## Small ribosomal subunit protein eS30 (Fau), Rattus norvegicus

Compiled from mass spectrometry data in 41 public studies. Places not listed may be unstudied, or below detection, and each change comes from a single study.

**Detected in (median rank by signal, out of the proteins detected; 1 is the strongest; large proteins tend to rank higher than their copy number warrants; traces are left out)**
• INS-1E cells: no. 73 of 10000 (1 study)
• spleen: no. 69 of 2600 (1 study)
• submandibular gland: no. 150 of 4700 (1 study)
• liver: no. 220 of 2500 (5 studies, 130 to 1000)
• testis: no. 290 of 3000 (4 studies, 160 to 550)
• bone marrow mesenchymal stromal cells: no. 470 of 7300 (1 study)
• INS-1 832/13 cells: no. 340 of 3200 (1 study)
• cultured neuronal cells: no. 540 of 6300 (1 study)
• heart: no. 450 of 4200 (5 studies, 210 to 3500)
• cerebellum molecular layer: no. 580 of 5100 (1 study)
• skeletal muscle: no. 420 of 2600 (2 studies, 320 to 520)
• atrial cardiomyocytes: no. 540 of 4400 (1 study)
• kidney: no. 440 of 2900 (5 studies, 340 to 1400)
• lung: no. 540 of 3900 (2 studies, 340 to 740)
• muscle: no. 340 of 1400 (1 study)
• INS-1 cells: no. 720 of 5000 (1 study)
• brain: no. 550 of 2800 (4 studies, 470 to 760)
• PC12 cells: no. 630 of 3600 (3 studies, 340 to 640)
• cerebellar white matter: no. 810 of 4900 (1 study)
• spinal cord: no. 900 of 3900 (2 studies, 500 to 1300)
• tibialis anterior muscle: no. 370 of 640 (1 study)
• heart ventricle: no. 720 of 2100 (1 study)
• cardiomyocytes: no. 1100 of 4700 (2 studies, 970 to 1300)
• medial amygdala: no. 1800 of 4500 (1 study)
• hippocampus: no. 2100 of 4800 (5 studies, 740 to 3300)
• frontal cortex: no. 2800 of 5800 (2 studies, 1900 to 3600)
• neocortex: no. 2200 of 3300 (1 study)
• oligodendrocyte precursor cells: no. 2400 of 3400 (1 study)
• neurointermediate lobe of pituitary: no. 4500 of 7000 (1 study)

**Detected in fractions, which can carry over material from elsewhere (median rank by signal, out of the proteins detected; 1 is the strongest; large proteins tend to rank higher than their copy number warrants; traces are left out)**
• INS-1E cells, membranes: no. 77 of 9300 (1 study)
• INS-1E cells, nucleus: no. 110 of 9300 (1 study)
• INS-1E cells, cytoplasm: no. 200 of 6800 (1 study)
• liver, microsomes: no. 290 of 5400 (1 study)
• brain, synaptic vesicles: no. 890 of 3200 (1 study)

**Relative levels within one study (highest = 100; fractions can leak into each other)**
• spleen 100, liver 76, heart 44, skeletal muscle 35, down to brain 21
• fractions of INS-1E cells: nucleus 100, whole 65, membranes 61, cytoplasm 47

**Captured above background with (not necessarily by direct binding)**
• pull-downs from primary rat cortical neuron cultures | Lys63-ubiquitin pull-down vs control pull-down | 18-fold (n=3)

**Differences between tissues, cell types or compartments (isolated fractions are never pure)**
• Rattus norvegicus | brain vs liver | 3.1-fold lower (n=3)
• femoral bone tissue of rats | defect callus with scaffold vs contralateral bone, diabetic rats, 21 days | 2.5-fold higher (n=4)
• Rattus norvegicus INS-1E cells | cytoplasm vs total lysate | 1.7-fold lower (n=3)
• Rattus norvegicus | kidney vs liver | 1.8-fold lower (n=3)
• Rattus norvegicus | liver vs brain | 3.5-fold higher (n=8, technical repeats)
• Rattus norvegicus | skeletal muscle vs liver, both fresh frozen | 2.6-fold lower (n=4)
• Rattus norvegicus | leg muscle vs kidney | 1.7-fold higher (n=4)
• Rattus norvegicus | testis vs liver, both fresh frozen | 1.7-fold lower (n=4)
• Rattus norvegicus | testis vs liver | 1.5-fold lower (n=3)